Serine/threonine-protein phosphatase PP1-gamma catalytic subunit (PPP1CC) in Homo sapiens (entries 1 to 253 of 759)

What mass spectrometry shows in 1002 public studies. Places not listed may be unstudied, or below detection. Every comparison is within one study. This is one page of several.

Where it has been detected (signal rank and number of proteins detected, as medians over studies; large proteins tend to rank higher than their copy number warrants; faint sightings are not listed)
* BJ fibroblasts  no. 130 of 2500 (1 study)
* IMR-90 cells  no. 230 of 7500 (1 study)
* Flp-In T-REx 293 cells  no. 320 of 8300 (1 study)
* Flp-In 293 cells  no. 360 of 7700 (1 study)
* A2780 cells  no. 380 of 7300 (3 studies, 320 to 2300)
* MAST109 cells  no. 450 of 8700 (1 study)
* KCNR cells  no. 450 of 8700 (1 study)
* Mast97 cells  no. 450 of 8700 (1 study)
* HEK293 Flp-In cells  no. 460 of 8400 (1 study)
* OCI cells  no. 290 of 2900 (1 study)
* MCF7-TR cells  no. 300 of 3100 (1 study)
* NCI-H660 cells  no. 520 of 9500 (1 study)
* craniopharyngioma  no. 320 of 3600 (1 study)
* SUIT-2.028 cells  no. 240 of 1700 (1 study)
* sperm  no. 300 of 2600 (9 studies, middle half 160 to 350)
* trophectoderm-like cells  no. 540 of 8600 (1 study)
* NALM-6 cells  no. 560 of 8100 (1 study)
* endometrium  no. 390 of 4000 (1 study)
* RD cells (Homo sapiens with Enterovirus A71)  no. 360 of 2600 (1 study)
* pancreatic cancer cell lines  no. 420 of 3500 (1 study)
* pluripotent stem cells  no. 550 of 5600 (1 study)
* HFFF-TERT fibroblasts (Homo sapiens with Human betaherpesvirus 5)  no. 620 of 6200 (1 study)
* HK-2 cells  no. 540 of 4600 (2 studies, 500 to 570)
* blood neutrophils  no. 510 of 4100 (3 studies, 420 to 2800)
* PSN1 cells  no. 780 of 8900 (1 study)
* cholangiocytes  no. 750 of 7500 (1 study)
* neural stem cells  no. 790 of 8400 (2 studies, 580 to 1000)
* OPM-2 cells  no. 780 of 8100 (1 study)
* Patu-T cells  no. 460 of 2800 (1 study)
* AC16 cells  no. 710 of 6500 (2 studies, 680 to 740)
* LP-1 cells  no. 800 of 8100 (1 study)
* naive pluripotent stem cells  no. 590 of 4300 (1 study)
* A375R cells  no. 680 of 5600 (1 study)
* temporal lobe  no. 570 of 3800 (1 study)
* NT2 cells  no. 720 of 6100 (2 studies, 670 to 780)
* HSC-6 cells  no. 530 of 3200 (1 study)
* OVCAR-8 cells  no. 730 of 6000 (3 studies, 610 to 1300)
* QH cells  no. 560 of 3500 (1 study)
* appendix  no. 440 of 2000 (1 study)
* C-28/I2 cells  no. 600 of 3800 (1 study)
* lymphoma cell lines  no. 940 of 9100 (1 study)
* teratoma  no. 580 of 3400 (1 study)
* C-33 A cells  no. 370 of 1400 (1 study)
* Huh1 cells  no. 770 of 5900 (2 studies, 760 to 780)
* SCC-25 cells  no. 580 of 3300 (1 study)
* GP2d cells  no. 800 of 6200 (1 study)
* medulla oblongata  no. 550 of 2900 (1 study)
* ChiPS4 cells  no. 640 of 3900 (1 study)
* occipital cortex  no. 640 of 3800 (1 study)
* SiHa cells  no. 400 of 1400 (1 study)
* iPSC-derived midbrain progenitor cells  no. 860 of 6700 (1 study)
* MFM223 and MDA-MB-231 cells  no. 890 of 6900 (1 study)
* KM12SM cells  no. 900 of 6700 (1 study)
* parietal cortex  no. 680 of 3700 (1 study)
* HEK293 cells  no. 840 of 5400 (45 studies, middle half 620 to 1400)
* KYSE-270 cells  no. 1100 of 8300 (1 study)
* COR-L24 cells  no. 1100 of 8500 (1 study)
* SK-MEL-147 cells  no. 1100 of 8000 (1 study)
* SH-SY5Y cells  no. 1000 of 7300 (14 studies, middle half 810 to 2400)
* substantia nigra  no. 820 of 4800 (3 studies, 630 to 2300)
* IMR-32 cells  no. 670 of 3200 (1 study)
* HD-MB03 cells  no. 790 of 4300 (2 studies, 760 to 820)
* A431 cells  no. 950 of 6200 (4 studies, 810 to 1400)
* CD4+ T cells  no. 880 of 5200 (4 studies, 620 to 1300)
* placenta  no. 620 of 2500 (1 study)
* SEM cells  no. 1100 of 8100 (1 study)
* KM12C cells  no. 1000 of 6800 (1 study)
* neural progenitor cells  no. 1000 of 6500 (4 studies, 460 to 2300)
* K562 cells  no. 1000 of 6100 (21 studies, middle half 740 to 2100)
* adrenal gland  no. 960 of 5600 (2 studies, 660 to 1300)
* NLF cells  no. 770 of 3600 (1 study)
* anus  no. 650 of 2600 (1 study)
* SK-MEL-2 cells  no. 1200 of 8000 (1 study)
* BLM cells  no. 1100 of 7700 (1 study)
* heart  no. 740 of 3200 (2 studies)
* RCC4 cells  no. 1100 of 6300 (1 study)
* duodenum  no. 520 of 1500 (1 study)
* SW480 cells  no. 1200 of 7400 (6 studies, 850 to 2200)
* dermal fibroblasts  no. 1000 of 5400 (8 studies, middle half 850 to 1400)
* SK-N-BE(2)-C cells  no. 970 of 4700 (1 study)
* HUVEC-CS cells  no. 1100 of 5900 (1 study)
* PeTa cells  no. 860 of 3700 (1 study)
* T24 cells  no. 1100 of 5700 (3 studies, 470 to 3000)
* HAP1 cells  no. 1200 of 7200 (7 studies, 440 to 3600)
* SK-HEP-1 cells  no. 890 of 3600 (1 study)
* LPS141 cells  no. 1300 of 8200 (1 study)
* C3A cells  no. 870 of 3400 (1 study)
* cerebral organoids  no. 1100 of 5400 (7 studies, 720 to 5300)
* BEAS-2B cells  no. 740 of 2500 (3 studies, 540 to 960)
* NBL-S cells  no. 920 of 3900 (1 study)
* CD4+ CAR-T cells  no. 1100 of 5100 (1 study)
* HEK293A cells  no. 990 of 4400 (1 study)
* MOLM-13 cells  no. 1200 of 5800 (3 studies, 140 to 2400)
* Panc-1 cells  no. 1200 of 6600 (5 studies, 900 to 1300)
* EA.hy926 cells  no. 1300 of 7900 (2 studies, 1000 to 1700)
* NT2-D1 cells  no. 1100 of 4800 (1 study)
* OMM2.5 cells  no. 880 of 3400 (1 study)
* T-REx-293 cells  no. 1100 of 5200 (1 study)
* H1299 cells  no. 1300 of 7300 (3 studies, 1300 to 1400)
* renal proximal tubular epithelial cells  no. 1400 of 7500 (1 study)
* MKL-1 cells (Homo sapiens with Merkel cell polyomavirus)  no. 980 of 3900 (1 study)
* thyroid  no. 730 of 2200 (1 study)
* LUHMES cells  no. 1100 of 4700 (2 studies, 910 to 1200)
* H460 cells  no. 1100 of 4800 (2 studies, 650 to 1500)
* A1847 cells  no. 1100 of 4400 (1 study)
* striatum  no. 460 of 840 (1 study)
* renal proximal tubular epithelial cells (Homo sapiens with BK polyomavirus)  no. 1400 of 7500 (1 study)
* MIA PaCa-2 cells  no. 1100 of 5000 (10 studies, middle half 770 to 2000)
* HT-1080 cells  no. 1200 of 5000 (5 studies, 880 to 2000)
* HL-60 cells  no. 1200 of 5400 (3 studies, 330 to 2600)
* Huh7 xenograft tumor (Homo sapiens with Mus musculus)  no. 1100 of 4400 (1 study)
* HEK293T cells  no. 1200 of 5500 (39 studies, middle half 640 to 2100)
* induced pluripotent stem cells  no. 1400 of 7000 (18 studies, middle half 840 to 2000)
* iPSC-derived neural stem cells (Homo sapiens with Zika virus)  no. 660 of 1500 (1 study)
* medulloblastoma  no. 1500 of 7700 (2 studies, 400 to 2600)
* colon cancer cells  no. 1300 of 6100 (1 study)
* HEL cells  no. 1300 of 5500 (1 study)
* brain  no. 1100 of 4300 (4 studies, 560 to 2900)
* frontal cortex  no. 1000 of 3700 (3 studies, 610 to 1100)
* SW1463 cells  no. 1600 of 8600 (1 study)
* stem cell-derived cerebral organoids  no. 1300 of 5600 (1 study)
* BT-20 cells  no. 1400 of 6000 (2 studies, 630 to 2100)
* T-ALL cells  no. 1200 of 4800 (2 studies, 580 to 1800)
* BT-549 cells  no. 1500 of 7200 (2 studies, 1300 to 1700)
* subplate  no. 510 of 830 (1 study)
* Huh7 cells  no. 1500 of 6800 (10 studies, middle half 1100 to 2000)
* chronic lymphocytic leukemia cells  no. 1100 of 4000 (2 studies, 890 to 1400)
* fibroblasts  no. 1200 of 4700 (4 studies, 910 to 1300)
* CD8+ CAR-T cells  no. 1400 of 6400 (1 study)
* RPMI-8226 cells  no. 1400 of 6200 (2 studies, 640 to 2200)
* urothelial cells (Homo sapiens with BK polyomavirus)  no. 1600 of 7500 (1 study)
* embryonic stem cells  no. 1500 of 7200 (5 studies, 670 to 5800)
* brain organoids (Homo sapiens with Oropouche virus)  no. 1300 of 5200 (1 study)
* PC-3 and PC-3M cells  no. 940 of 2600 (1 study)
* LS174T cells  no. 1100 of 3500 (1 study)
* tonsil  no. 1100 of 3600 (2 studies, 570 to 1600)
* Expi293F cells  no. 1100 of 3400 (1 study)
* WM-266-4 cells  no. 930 of 2500 (1 study)
* SW620 cells  no. 1500 of 6500 (5 studies, 920 to 1800)
* ovary  no. 1100 of 3600 (2 studies, 600 to 1700)
* urothelial cells  no. 1600 of 7500 (1 study)
* stem cell-derived islets  no. 1300 of 4700 (1 study)
* medial ganglionic eminence  no. 530 of 760 (1 study)
* H1688 cells  no. 900 of 2200 (1 study)
* hematopoietic stem cells  no. 1100 of 3500 (1 study)
* AML blasts  no. 1500 of 5800 (2 studies, 860 to 2100)
* platelets  no. 1100 of 3100 (5 studies, 280 to 1300)
* cerebellar white matter  no. 580 of 890 (1 study)
* high-grade glioma  no. 1300 of 4600 (1 study)
* H4 cells  no. 1400 of 5100 (1 study)
* 143B cells  no. 1300 of 4500 (1 study)
* iPSC-derived neurons  no. 1600 of 6800 (6 studies, 400 to 2100)
* CD8+ T cell clones  no. 1100 of 2800 (1 study)
* UM-UC-3 cells  no. 1300 of 4100 (2 studies, 410 to 2200)
* epidermis  no. 1000 of 2600 (1 study)
* imBMEP-A cells  no. 1200 of 3500 (1 study)
* LN-18 cells  no. 960 of 2300 (1 study)
* DLD-1 cells  no. 1300 of 4200 (8 studies, middle half 1100 to 1800)
* iPSC-derived midbrain dopaminergic neurons  no. 1700 of 6800 (2 studies, 1500 to 1800)
* A375 cells  no. 1600 of 5900 (14 studies, middle half 1000 to 1800)
* cortical plate  no. 1000 of 2600 (1 study)
* AML cells  no. 1500 of 5400 (2 studies, 540 to 2500)
* testis  no. 920 of 2000 (1 study)
* frontal lobe  no. 1100 of 3000 (1 study)
* iPSC-derived neural stem cells  no. 810 of 1500 (1 study)
* hTERT-BJ-5ta fibroblasts  no. 1000 of 2300 (1 study)
* HFFF2 cells  no. 1700 of 6700 (1 study)
* OE33 cells  no. 1400 of 4600 (2 studies, 540 to 2300)
* pheochromocytoma cells  no. 1300 of 3600 (1 study)
* NCI-H2030 cells  no. 1700 of 6500 (2 studies, 1600 to 1800)
* HFE145 cells  no. 1000 of 2400 (1 study)
* temporal cortex  no. 1600 of 5300 (1 study)
* H1944 cells  no. 1100 of 2700 (1 study)
* decidua  no. 940 of 1900 (1 study)
* MDA-MB-231 cells  no. 1500 of 4700 (30 studies, middle half 1200 to 2000)
* HT-29 cells  no. 1900 of 7500 (5 studies, 1300 to 4600)
* skin-derived mast cells  no. 1400 of 4100 (1 study)
* HCT116 cells  no. 1600 of 5400 (30 studies, middle half 1000 to 2600)
* paraganglioma  no. 1300 of 3500 (1 study)
* H441 cells  no. 1900 of 7600 (3 studies, 1400 to 2600)
* hepatic progenitor cells  no. 1300 of 3400 (1 study)
* skin mast cells  no. 1200 of 2900 (1 study)
* Ramos cells  no. 1500 of 4300 (4 studies, 1000 to 2300)
* SCC13 cells  no. 1500 of 4400 (1 study)
* bile  no. 1000 of 2000 (2 studies, 770 to 1200)
* HaCaT cells (Homo sapiens with Human alphaherpesvirus 1)  no. 1700 of 5800 (1 study)
* NCI-H1975 cells  no. 2000 of 7900 (1 study)
* Jurkat cells  no. 1500 of 4400 (15 studies, middle half 1000 to 2000)
* RD cells  no. 2000 of 7700 (2 studies, 1400 to 2600)
* menstrual blood-derived mesenchymal stem cells  no. 800 of 1300 (1 study)
* breast cell lines  no. 1100 of 2300 (1 study)
* seminal vesicle  no. 970 of 1800 (1 study)
* HFFF2 cells (Homo sapiens with Human betaherpesvirus 5)  no. 1900 of 6800 (1 study)
* iPSC-derived cardiomyocytes  no. 1800 of 6100 (6 studies, 1100 to 2300)
* T cells  no. 1400 of 3900 (6 studies, 1200 to 1600)
* HaCaT cells  no. 1600 of 4900 (6 studies, 570 to 2500)
* cortical organoids  no. 1600 of 4700 (2 studies, 1400 to 1800)
* MCF10A cells  no. 1900 of 6800 (6 studies, 500 to 3500)
* jejunal enterocytes  no. 1800 of 6200 (1 study)
* iPSC-derived microglia  no. 1800 of 6500 (3 studies, 490 to 4500)
* jejunal mucosa  no. 1800 of 6400 (1 study)
* THP-1 cells  no. 1600 of 5000 (14 studies, middle half 1000 to 2000)
* iPSC-derived cardiac cells  no. 1900 of 6800 (1 study)
* H9 embryonic stem cells  no. 1600 of 4600 (1 study)
* HFF-1 cells  no. 1600 of 4700 (4 studies, 910 to 2200)
* colorectal cancer organoids  no. 1800 of 6200 (3 studies, 1000 to 3900)
* HepG2 cells  no. 1900 of 7000 (16 studies, middle half 1100 to 2300)
* jejunal enteroids  no. 1900 of 6700 (1 study)
* skeletal muscle myotubes  no. 1400 of 3600 (1 study)
* AGS cells  no. 1700 of 5300 (3 studies, 1600 to 2200)
* adipose tissue mast cells  no. 1300 of 3000 (1 study)
* dental pulp stem cells  no. 1600 of 4400 (1 study)
* MD55A3 cells  no. 2100 of 7700 (1 study)
* myotubes  no. 1400 of 3700 (2 studies, 1200 to 1700)
* induced neurons  no. 2000 of 6900 (4 studies, 320 to 2300)
* T47D cells  no. 1700 of 5200 (6 studies, 980 to 3000)
* 2102Ep cells  no. 1400 of 3200 (1 study)
* skeletal muscle  no. 1400 of 3300 (4 studies, 580 to 2200)
* pancreatic stellate cells  no. 1600 of 4200 (1 study)
* prostate cancer cells  no. 2200 of 8400 (2 studies, 1200 to 3200)
* dermal interstitial fluid  no. 860 of 1300 (1 study)
* AMO-1 cells  no. 1800 of 5300 (1 study)
* OCI-AML3 cells  no. 1600 of 4300 (3 studies, 1100 to 2100)
* A549 cells  no. 1900 of 6200 (23 studies, middle half 1500 to 2500)
* aortic smooth muscle cells  no. 1800 of 5300 (1 study)
* B cells  no. 1600 of 4400 (2 studies, 1000 to 2200)
* C1R cells  no. 1200 of 2200 (1 study)
* WM239A cells  no. 2100 of 7200 (1 study)
* ventricular zone  no. 1200 of 2600 (1 study)
* SKOV3-IP1 cells  no. 1900 of 6300 (1 study)
* SW48 cells  no. 1400 of 3400 (1 study)
* KGN cells  no. 1600 of 4100 (3 studies, 1400 to 2500)
* MNT-1 cells  no. 1900 of 5800 (2 studies, 1800 to 2000)
* NCI-H1650 cells  no. 1400 of 3300 (1 study)
* PC-3 cells  no. 1800 of 5200 (9 studies, middle half 1100 to 2600)
* UT-7 cells  no. 1900 of 5900 (1 study)
* skin  no. 1500 of 3800 (4 studies, 310 to 1900)
* MelJuso cells  no. 1500 of 3400 (1 study)
* iPSC-derived dopaminergic neurons  no. 2300 of 8800 (1 study)
* cultured adipocytes  no. 1900 of 6000 (1 study)
* umbilical vein endothelial cells  no. 1900 of 5600 (4 studies, 540 to 3900)
* iris  no. 1300 of 2800 (1 study)
* prostate  no. 1700 of 4700 (2 studies, 360 to 3000)
* ERα-CALUX cells  no. 1700 of 4700 (1 study)
* esophagus  no. 1600 of 3800 (2 studies, 1100 to 2000)
* articular chondrocytes  no. 2100 of 7200 (1 study)
* Hs 766T cells  no. 1100 of 2100 (1 study)
* iPSC-derived neural stem cells (Homo sapiens with Dengue virus)  no. 980 of 1500 (1 study)
* cultured cancer cells  no. 2300 of 8300 (1 study)
* skin fibroblasts  no. 1700 of 4500 (6 studies, 1100 to 2100)
* BT-474 cells  no. 2000 of 5800 (4 studies, 240 to 3500)
* MO3.13 cells  no. 1100 of 2000 (3 studies, 1000 to 2100)
* U2OS cells  no. 1900 of 5400 (15 studies, middle half 1200 to 3600)